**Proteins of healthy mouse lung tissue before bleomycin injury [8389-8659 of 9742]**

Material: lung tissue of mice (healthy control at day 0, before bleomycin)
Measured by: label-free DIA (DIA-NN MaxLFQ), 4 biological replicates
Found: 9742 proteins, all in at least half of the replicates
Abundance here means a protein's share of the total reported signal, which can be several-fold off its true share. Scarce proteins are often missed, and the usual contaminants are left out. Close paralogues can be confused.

rank,gene name,accession,name,amount (ppm),detected in
8389,Irx1,P81068,Iroquois-class homeodomain protein IRX-1,3.3,4/4
8390,BC004004,A0A3Q4EH62,cDNA sequence BC004004,3.3,4/4
8391,Kctd5,Q8VC57,BTB/POZ domain-containing protein KCTD5,3.3,4/4
8392,Stau2,Q8CJ67,Double-stranded RNA-binding protein Staufen homolog 2,3.3,4/4
8393,Pc,Q05920,"Pyruvate carboxylase, mitochondrial",3.3,2/4
8394,Glce,Q9EPS3,D-glucuronyl C5-epimerase,3.3,4/4
8395,Maff,O54791,Transcription factor MafF,3.3,3/4
8396,Fam8a1,Q3URQ4,"Family with sequence similarity 8, member A1",3.3,4/4
8397,Dnajb9,Q9QYI6,DnaJ homolog subfamily B member 9,3.3,4/4
8398,Mrps15,Q9DC71,Small ribosomal subunit protein uS15m,3.3,4/4
8399,Lmbrd1,Q8K0B2,Lysosomal cobalamin transport escort protein LMBD1,3.3,4/4
8400,Wnk4,Q80UE6,Serine/threonine-protein kinase WNK4,3.3,3/4
8401,Depdc5,P61460,GATOR1 complex protein DEPDC5,3.3,4/4
8402,Kcnq1,P97414,Potassium voltage-gated channel subfamily KQT member 1,3.2,3/4
8403,Pde1b,Q01065,"Dual specificity calcium/calmodulin-dependent 3',5'-cyclic nucleotide phosphodiesterase 1B",3.2,4/4
8404,Iqca1,Q9CUL5,Dynein regulatory complex protein 11,3.2,4/4
8405,Ap1s3,Q7TN05,AP-1 complex subunit sigma-3,3.2,3/4
8406,Micu3,Q9CTY5,"Calcium uptake protein 3, mitochondrial",3.2,4/4
8407,Exosc3,Q7TQK4,Exosome complex component RRP40,3.2,4/4
8408,Glmn,Q8BZM1,Glomulin,3.2,4/4
8409,Ccdc97,Q9DBT3,Coiled-coil domain-containing protein 97,3.2,4/4
8410,Fmo4,Q8VHG0,Dimethylaniline monooxygenase [N-oxide-forming] 4,3.2,4/4
8411,Pias3,O54714,E3 SUMO-protein ligase PIAS3,3.2,4/4
8412,Trim36,Q80WG7,E3 ubiquitin-protein ligase Trim36,3.2,4/4
8413,Colq,O35348,Acetylcholinesterase collagenic tail peptide,3.2,4/4
8414,Scn5a,Q9JJV9,Sodium channel protein type 5 subunit alpha,3.2,3/4
8415,Vezt,Q3ZK22,Vezatin,3.2,4/4
8416,Ing1,Q9QXV3,Inhibitor of growth protein 1,3.2,4/4
8417,Adipor1,Q91VH1,Adiponectin receptor protein 1,3.2,3/4
8418,Zfp644,E9QA22,Zinc finger protein 644,3.2,4/4
8419,Btbd8,D3YUB6,BTB/POZ domain-containing protein 8,3.2,3/4
8420,Kif20b,Q80WE4,Kinesin-like protein KIF20B,3.2,2/4
8421,Hax1,O35387,HCLS1-associated protein X-1,3.2,4/4
8422,Naa80,Q9R123,N-alpha-acetyltransferase 80,3.2,4/4
8423,Rps19bp1,Q8C6B9,Active regulator of SIRT1,3.2,4/4
8424,Gp6,P0C191,Platelet glycoprotein VI,3.2,4/4
8425,Mrps18b,Q99N84,Small ribosomal subunit protein mS40,3.2,4/4
8426,Pygo2,Q80V76,Pygopus 2,3.2,4/4
8427,Adamtsl2,Q7TSK7,ADAMTS-like protein 2,3.2,4/4
8428,Rab44,Q8CB87,Ras-related protein Rab-44,3.2,4/4
8429,Pik3r6,Q3U6Q4,Phosphoinositide 3-kinase regulatory subunit 6,3.2,4/4
8430,Fibp,Q9JI19,Acidic fibroblast growth factor intracellular-binding protein,3.2,2/4
8431,Foxj3,Q8BUR3,Forkhead box protein J3,3.2,4/4
8432,Tnrc18,Q80WC3,Trinucleotide repeat-containing gene 18 protein,3.2,4/4
8433,Sh3tc2,Q80VA5,SH3 domain and tetratricopeptide repeat-containing protein 2,3.2,4/4
8434,Cdan1,Q8CC12,Codanin-1,3.2,4/4
8435,Amer1,Q7TS75,APC membrane recruitment protein 1,3.2,4/4
8436,Cd4,P06332,T-cell surface glycoprotein CD4,3.2,4/4
8437,Ssbp3,Q9D032,Single-stranded DNA-binding protein 3,3.2,4/4
8438,Asxl2,Q8BZ32,Putative Polycomb group protein ASXL2,3.2,3/4
8439,Plekhb2,Q9QZC7,Pleckstrin homology domain-containing family B member 2,3.2,4/4
8440,Rttn,Q8R4Y8,Rotatin,3.2,4/4
8441,Selenok,Q9JLJ1,Selenoprotein K,3.2,3/4
8442,Dll4,Q9JI71,Delta-like protein 4,3.2,2/4
8443,Pierce1,Q5BN45,Piercer of microtubule wall 1 protein,3.2,4/4
8444,Trps1,Q925H1,Zinc finger transcription factor Trps1,3.2,4/4
8445,Cplx2,P84086,Complexin-2,3.2,4/4
8446,Cry1,P97784,Cryptochrome-1,3.1,4/4
8447,Efr3b,Q6ZQ18,Protein EFR3 homolog B,3.1,4/4
8448,Efcab6,Q6P1E8,EF-hand calcium-binding domain-containing protein 6,3.1,4/4
8449,Reep1,Q8BGH4,Receptor expression-enhancing protein 1,3.1,4/4
8450,Brms1,Q99N20,Breast cancer metastasis-suppressor 1 homolog,3.1,4/4
8451,Orai1,Q8BWG9,Calcium release-activated calcium channel protein 1,3.1,4/4
8452,Myrip,Q8K3I4,Rab effector MyRIP,3.1,3/4
8453,Nkd1,Q99MH6,Protein naked cuticle homolog 1,3.1,4/4
8454,Dffb,O54788,DNA fragmentation factor subunit beta,3.1,4/4
8455,Appbp2,Q9DAX9,Amyloid protein-binding protein 2,3.1,4/4
8456,Btbd7,Q8CFE5,BTB/POZ domain-containing protein 7,3.1,4/4
8457,Paxip1,Q6NZQ4,PAX-interacting protein 1,3.1,4/4
8458,Fam193b,Q3U2K0,Protein FAM193B,3.1,3/4
8459,Egfl6,Q9JJZ5,Epidermal growth factor-like protein 6,3.1,4/4
8460,Sclt1,G5E861,Sodium channel and clathrin linker 1,3.1,4/4
8461,Slc35a4,A0A087WQH8,"Solute carrier family 35, member A4",3.1,4/4
8462,Camkmt,Q3U2J5,Calmodulin-lysine N-methyltransferase,3.1,4/4
8463,Cfhr1,Q61406,Complement factor H-related 1,3.1,4/4
8464,Chd9,Q8BYH8,Chromodomain-helicase-DNA-binding protein 9,3.1,4/4
8465,Capn6,O35646,Calpain-6,3.1,4/4
8466,Gpatch11,Q3UFS4,G patch domain-containing protein 11,3.1,3/4
8467,Mrpl47,Q8K2Y7,Large ribosomal subunit protein uL29m,3.1,3/4
8468,Dcun1d2,Q8BZJ7,DCN1-like protein 2,3.1,4/4
8469,Adamts15,P59384,A disintegrin and metalloproteinase with thrombospondin motifs 15,3.1,4/4
8470,Nynrin,Q5DTZ0,Protein NYNRIN,3.1,4/4
8471,Slc4a7,Q8BTY2,Sodium bicarbonate cotransporter 3,3.1,4/4
8472,Chsy1,Q6ZQ11,Chondroitin sulfate synthase 1,3.1,4/4
8473,Sec11c,Q9D8V7,Signal peptidase complex catalytic subunit SEC11C,3.1,4/4
8474,Q3KNL4,Q3KNL4,UPF0728 protein C10orf53 homolog,3.1,3/4
8475,Ankrd26,Q811D2,Ankyrin repeat domain-containing protein 26,3.1,4/4
8476,Slc38a9,Q8BGD6,Neutral amino acid transporter 9,3.1,4/4
8477,Ssna1,Q9JJ94,Microtubule nucleation factor SSNA1,3.1,4/4
8478,Ncoa4,Q5U4H9,Nuclear receptor coactivator 4,3.1,3/4
8479,Dusp16,Q6PCP3,Dual specificity phosphatase 16,3.1,4/4
8480,Haao,Q78JT3,"3-hydroxyanthranilate 3,4-dioxygenase",3.1,4/4
8481,Pax5,Q02650,Paired box protein Pax-5,3.1,4/4
8482,Psmg4,P0C7N9,Proteasome assembly chaperone 4,3.1,4/4
8483,Peds1,Q99LQ7,Plasmanylethanolamine desaturase 1,3.1,4/4
8484,Slc8a2,Q8K596,Sodium/calcium exchanger 2,3.1,3/4
8485,Ccdc157,Q5SPX1,Coiled-coil domain-containing protein 157,3.1,3/4
8486,Kiaa0232,Q80U59,Uncharacterized protein KIAA0232,3.1,4/4
8487,Mapk11,Q9WUI1,Mitogen-activated protein kinase 11,3.1,4/4
8488,Wdr53,Q9DB94,WD repeat-containing protein 53,3.1,3/4
8489,Nek11,Q8C0Q4,Serine/threonine-protein kinase Nek11,3,4/4
8490,Ptp4a3,Q9D658,Protein tyrosine phosphatase type IVA 3,3,4/4
8491,Catip,B9EKE5,Ciliogenesis-associated TTC17-interacting protein,3,4/4
8492,Scmh1,Q8K214,Polycomb protein SCMH1,3,4/4
8493,Tbc1d30,Q69ZT9,TBC1 domain family member 30,3,4/4
8494,Gtf2h3,Q8VD76,General transcription factor IIH subunit 3,3,4/4
8495,Mark1,Q8VHJ5,Serine/threonine-protein kinase MARK1,3,4/4
8496,Chlsn,Q9CXL3,Cholesin,3,4/4
8497,Rasl11a,Q6IMB1,Ras-like protein family member 11A,3,3/4
8498,Slc4a5,E9Q3M5,Electrogenic sodium bicarbonate cotransporter 4,3,4/4
8499,Pnkd,Q69ZP3,Probable thioesterase PNKD,3,4/4
8500,Pkd1,O08852,Polycystin-1,3,4/4
8501,Rybp,Q8CCI5,RING1 and YY1-binding protein,3,4/4
8502,Scara3,Q8C850,Scavenger receptor class A member 3,3,3/4
8503,Klf4,Q60793,Krueppel-like factor 4,3,4/4
8504,Nsd2,Q8BVE8,Histone-lysine N-methyltransferase NSD2,3,4/4
8505,Mapk15,Q80Y86,Mitogen-activated protein kinase 15,3,4/4
8506,Zc3h7a,E9PWW6,Zinc finger CCCH type containing 7 A,3,3/4
8507,Sowahb,Q8BZW2,Ankyrin repeat domain-containing protein SOWAHB,3,4/4
8508,Fars2,Q99M01,"Phenylalanine--tRNA ligase, mitochondrial",3,3/4
8509,Zbtb41,Q811F1,Zinc finger and BTB domain-containing protein 41,3,3/4
8510,Bap1,Q99PU7,Ubiquitin carboxyl-terminal hydrolase BAP1,3,4/4
8511,Ncaph,Q8C156,Condensin complex subunit 2,3,4/4
8512,Srpx2,Q8R054,Sushi repeat-containing protein SRPX2,3,4/4
8513,Ighv10-1,A0A0B4J1J6,Immunoglobulin heavy variable 10-1,3,4/4
8514,Cox16,Q9CR63,"Cytochrome c oxidase assembly protein COX16 homolog, mitochondrial",3,4/4
8515,Cfap206,Q6PE87,Cilia- and flagella-associated protein 206,3,4/4
8516,Tlr9,Q9EQU3,Toll-like receptor 9,3,3/4
8517,Tlr4,Q9QUK6,Toll-like receptor 4,3,3/4
8518,Dsc2,P55292,Desmocollin-2,3,4/4
8519,Albfm1,F8VQ07,Albumin superfamily member 1,3,4/4
8520,Ibtk,Q6ZPR6,Inhibitor of Bruton tyrosine kinase,3,4/4
8521,Fam135a,Q6NS59,Protein FAM135A,3,3/4
8522,Cfap126,Q6P8X9,Protein Flattop,3,4/4
8523,Cd101,A8E0Y8,Immunoglobulin superfamily member 2,3,3/4
8524,Tigd2,Q0VBL1,Tigger transposable element-derived protein 2,3,4/4
8525,Zfc3h1,B2RT41,"Zinc finger, C3H1-type containing",3,4/4
8526,Tyw3,Q8BSA9,tRNA wybutosine-synthesizing protein 3 homolog,3,3/4
8527,Gadd45gip1,Q9CR59,Large ribosomal subunit protein mL64,3,4/4
8528,Eurl,Q9D7G4,Protein EURL homolog,3,3/4
8529,Mzb1,Q9D8I1,Marginal zone B- and B1-cell-specific protein,3,4/4
8530,Ptbp2,Q91Z31,Polypyrimidine tract-binding protein 2,3,4/4
8531,Ube2j2,Q6P073,Ubiquitin-conjugating enzyme E2 J2,3,4/4
8532,Polr1e,Q8K202,DNA-directed RNA polymerase I subunit RPA49,3,2/4
8533,Fbrs,Q8R089,Probable fibrosin-1,3,4/4
8534,Slc6a8,Q8VBW1,Sodium- and chloride-dependent creatine transporter 1,3,4/4
8535,Q8BN57,Q8BN57,Protein C3orf33 homolog,3,4/4
8536,Tle5,P63002,TLE family member 5,3,3/4
8537,Ccdc85a,Q5SP85,Coiled-coil domain-containing protein 85A,3,4/4
8538,Ggt7,Q99JP7,Glutathione hydrolase 7,3,3/4
8539,Rasgrp3,Q2PHE9,RasGRP3,3,4/4
8540,Mto1,Q923Z3,"5-taurinomethyluridine-[tRNA] synthase subunit MTO1, mitochondrial",3,4/4
8541,Tagln3,Q9R1Q8,Transgelin-3,3,4/4
8542,Klhl36,Q8R124,Kelch-like protein 36,3,4/4
8543,Bcl2l2,P70345,Bcl-2-like protein 2,3,4/4
8544,Esyt3,Q5DTI8,Extended synaptotagmin-3,3,4/4
8545,Q9CWU4,Q9CWU4,UPF0690 protein C1orf52 homolog,3,4/4
8546,Kifc1,Q9QWT9,Kinesin-like protein KIFC1,2.9,4/4
8547,Lats2,Q7TSJ6,Serine/threonine-protein kinase LATS2,2.9,4/4
8548,Zrsr2-ps1,Q64707,U2 small nuclear ribonucleoprotein auxiliary factor 35 kDa subunit-related protein 2-like,2.9,3/4
8549,Ddx51,Q6P9R1,ATP-dependent RNA helicase DDX51,2.9,4/4
8550,Znf503,Q7TMA2,Zinc finger protein 503,2.9,4/4
8551,Acvr2a,P27038,Activin receptor type-2A,2.9,4/4
8552,Col6a4,A2AX52,Collagen alpha-4(VI) chain,2.9,4/4
8553,Kynu,Q9CXF0,Kynureninase,2.9,2/4
8554,Ctnnbip1,Q9JJN6,Beta-catenin-interacting protein 1,2.9,4/4
8555,Suco,Q8C341,SUN domain-containing ossification factor,2.9,4/4
8556,Tmtc4,Q8BG19,Protein O-mannosyl-transferase TMTC4,2.9,4/4
8557,Cimip2c,Q9DAS2,Ciliary microtubule inner protein 2C,2.9,4/4
8558,Nrxn1,Q9CS84,Neurexin-1,2.9,4/4
8559,Gask1b,Q3UPI1,Golgi-associated kinase 1B,2.9,4/4
8560,Slco2b1,Q8BXB6,Solute carrier organic anion transporter family member 2B1,2.9,3/4
8561,Q91WE4,Q91WE4,UPF0729 protein C18orf32 homolog,2.9,4/4
8562,Nnat,Q61979,Neuronatin,2.9,4/4
8563,Fbxo21,Q8VDH1,F-box only protein 21,2.9,4/4
8564,Angpt4,Q9WVH6,Angiopoietin-4,2.9,4/4
8565,Mid1,O70583,E3 ubiquitin-protein ligase Midline-1,2.9,4/4
8566,Cep19,Q9CQA8,Centrosomal protein of 19 kDa,2.9,4/4
8567,Setdb2,Q8C267,Histone-lysine N-methyltransferase SETDB2,2.9,4/4
8568,Irak2,Q8CFA1,Interleukin-1 receptor-associated kinase-like 2,2.9,4/4
8569,Lrrc58,Q3UGP9,Leucine-rich repeat-containing protein 58,2.9,4/4
8570,Nsmce4a,G3XA30,Non-structural maintenance of chromosomes element 4,2.9,3/4
8571,4930522L14Rik,E9QAG4,RIKEN cDNA 4930522L14 gene,2.9,4/4
8572,Fcgbp,E9Q0B5,Fc fragment of IgG binding protein,2.9,4/4
8573,Jade1,Q6ZPI0,Protein Jade-1,2.9,4/4
8574,Retreg1,Q8VE91,Reticulophagy regulator 1,2.9,4/4
8575,Atl1,Q8BH66,Atlastin-1,2.9,4/4
8576,Noa1,Q9JJG9,Nitric oxide-associated protein 1,2.9,4/4
8577,Rere,Q80TZ9,Arginine-glutamic acid dipeptide repeats protein,2.9,4/4
8578,Cfap184,Q9CR92,Cilia- and flagella-associated protein 184,2.9,4/4
8579,Prdm11,A2AGX3,PR domain-containing protein 11,2.9,4/4
8580,Tmco3,Q8BH01,Transmembrane and coiled-coil domain-containing protein 3,2.9,4/4
8581,Ccdc13,D3YV10,Coiled-coil domain-containing protein 13,2.9,4/4
8582,Junb,P09450,Transcription factor JunB,2.9,4/4
8583,Znf574,Q8BY46,Zinc finger protein 574,2.9,4/4
8584,Crabp1,P62965,Cellular retinoic acid-binding protein 1,2.9,4/4
8585,Tmem161b,Q8C2L6,Transmembrane protein 161B,2.9,4/4
8586,Cdh6,P97326,Cadherin-6,2.9,4/4
8587,Commd8,Q9CZG3,COMM domain-containing protein 8,2.9,4/4
8588,Tmc6,Q7TN60,Transmembrane channel-like protein 6,2.9,4/4
8589,Mysm1,Q69Z66,Deubiquitinase MYSM1,2.9,3/4
8590,Usp42,B2RQC2,Ubiquitin carboxyl-terminal hydrolase 42,2.9,4/4
8591,Itfg2,Q91WI7,KICSTOR complex protein ITFG2,2.9,4/4
8592,Dnaaf2,Q8BPI1,Protein kintoun,2.9,4/4
8593,Pot1,Q91WC1,Protection of telomeres protein 1,2.9,4/4
8594,Ccdc33,Q3ULW6,Coiled-coil domain-containing protein 33,2.9,4/4
8595,Pip5k1b,P70181,Phosphatidylinositol 4-phosphate 5-kinase type-1 beta,2.9,4/4
8596,Armcx1,Q9CX83,Armadillo repeat-containing X-linked protein 1,2.8,4/4
8597,Mcrip1,Q3UGS4,Mapk-regulated corepressor-interacting protein 1,2.8,4/4
8598,Nop53,Q8BK35,Ribosome biogenesis protein NOP53,2.8,4/4
8599,Fdft1,P53798,Squalene synthase,2.8,4/4
8600,Syn1,O88935,Synapsin-1,2.8,4/4
8601,Rbm15b,Q6PHZ5,Putative RNA-binding protein 15B,2.8,4/4
8602,Abhd2,Q9QXM0,Monoacylglycerol lipase ABHD2,2.8,4/4
8603,Sirt6,P59941,NAD-dependent protein deacylase sirtuin-6,2.8,3/4
8604,Amy1,P00687,Alpha-amylase 1,2.8,4/4
8605,Trim24,Q64127,Transcription intermediary factor 1-alpha,2.8,4/4
8606,Fbxw5,Q9QXW2,F-box/WD repeat-containing protein 5,2.8,4/4
8607,Rbm4,Q8C7Q4,RNA-binding protein 4,2.8,4/4
8608,Chd6,A3KFM7,Chromodomain-helicase-DNA-binding protein 6,2.8,4/4
8609,Klhl25,Q8R2P1,Kelch-like protein 25,2.8,4/4
8610,Iqcj-Schip1/Schip1,A0A088MLT8,IQCJ-SCHIP1 readthrough transcript protein,2.8,3/4
8611,Prxl2c,Q9D1A0,Peroxiredoxin-like 2C,2.8,4/4
8612,Il4r,P16382,Interleukin-4 receptor subunit alpha,2.8,3/4
8613,Trak2,Q6P9N8,"Trafficking protein, kinesin binding 2",2.8,4/4
8614,Mocs2,Q9Z223,Molybdopterin synthase catalytic subunit,2.8,4/4
8615,Gm14325,A0A087WRL6,Predicted gene 14325,2.8,4/4
8616,Dsg3,O35902,Desmoglein-3,2.8,4/4
8617,Dynlt4,Q8CDY7,Dynein light chain Tctex-type 4,2.8,3/4
8618,Mapkbp1,Q6NS57,Mitogen-activated protein kinase-binding protein 1,2.8,4/4
8619,Csgalnact2,Q8C1F4,Chondroitin sulfate N-acetylgalactosaminyltransferase 2,2.8,4/4
8620,Rrp7a,Q9D1C9,Ribosomal RNA-processing protein 7 homolog A,2.8,4/4
8621,Stk36,Q69ZM6,Serine/threonine-protein kinase 36,2.8,3/4
8622,Hmgn1,P18608,Non-histone chromosomal protein HMG-14,2.8,4/4
8623,Tifa,Q793I8,TRAF-interacting protein with FHA domain-containing protein A,2.8,4/4
8624,Gimap6,Q8K349,GTPase IMAP family member 6,2.8,3/4
8625,Fsd2,Q8BZ52,Fibronectin type III and SPRY domain-containing protein 2,2.8,3/4
8626,Col11a1,Q61245,Collagen alpha-1(XI) chain,2.8,4/4
8627,Gid4,Q9CPY6,Glucose-induced degradation protein 4 homolog,2.8,4/4
8628,Spi1,P17433,Transcription factor PU.1,2.8,3/4
8629,Cd3g,P11942,T-cell surface glycoprotein CD3 gamma chain,2.8,4/4
8630,Neil1,Q8K4Q6,Endonuclease 8-like 1,2.8,4/4
8631,Ackr3,P56485,Atypical chemokine receptor 3,2.8,4/4
8632,Disc1,Q811T9,Disrupted in schizophrenia 1 homolog,2.8,4/4
8633,Tefm,Q5SSK3,"Transcription elongation factor, mitochondrial",2.8,4/4
8634,Rnf6,Q9DBU5,E3 ubiquitin-protein ligase RNF6,2.8,4/4
8635,Rarg,P18911,Retinoic acid receptor gamma,2.8,4/4
8636,Tmem86a,Q9D8N3,Lysoplasmalogenase TMEM86A,2.8,2/4
8637,Siglec12,Q91Y57,Sialic acid-binding Ig-like lectin 12,2.8,3/4
8638,Pkn3,Q8K045,Serine/threonine-protein kinase N3,2.8,4/4
8639,Nol8,Q3UHX0,Nucleolar protein 8,2.8,4/4
8640,Rexo1,Q7TT28,RNA exonuclease 1 homolog,2.8,4/4
8641,Trit1,Q80UN9,tRNA dimethylallyltransferase,2.8,2/4
8642,Rrm2,P11157,Ribonucleoside-diphosphate reductase subunit M2,2.8,3/4
8643,Dcbld2,Q91ZV3,"Discoidin, CUB and LCCL domain-containing protein 2",2.8,4/4
8644,Nsa2,Q9CR47,Ribosome biogenesis protein NSA2 homolog,2.8,4/4
8645,Sirpb1b,A0A0A6YXN8,Signal-regulatory protein beta 1B,2.8,4/4
8646,Smurf1,Q9CUN6,E3 ubiquitin-protein ligase SMURF1,2.8,4/4
8647,Parp2,O88554,Poly [ADP-ribose] polymerase 2,2.8,2/4
8648,Wdsub1,Q9D0I6,"WD repeat, SAM and U-box domain-containing protein 1",2.8,4/4
8649,Gemin6,Q9CX53,Gem-associated protein 6,2.8,4/4
8650,Oaf,Q8QZR4,Out at first protein homolog,2.8,4/4
8651,Kcnrg,Q2TUM3,Potassium channel regulatory protein,2.8,4/4
8652,Aif1,O70200,Allograft inflammatory factor 1,2.8,4/4
8653,Mtmr7,Q9Z2C9,Phosphatidylinositol-3-phosphate phosphatase MTMR7,2.8,4/4
8654,Kat5,Q8CHK4,Histone acetyltransferase KAT5,2.8,3/4
8655,Prim2,P33610,DNA primase large subunit,2.8,4/4
8656,Rnf115,Q9D0C1,E3 ubiquitin-protein ligase RNF115,2.8,4/4
8657,Glcci1,Q8K3I9,Glucocorticoid-induced transcript 1 protein,2.8,4/4
8658,Cdr2,P97817,Cerebellar degeneration-related protein 2,2.8,3/4
8659,Med18,Q9CZ82,Mediator of RNA polymerase II transcription subunit 18,2.8,2/4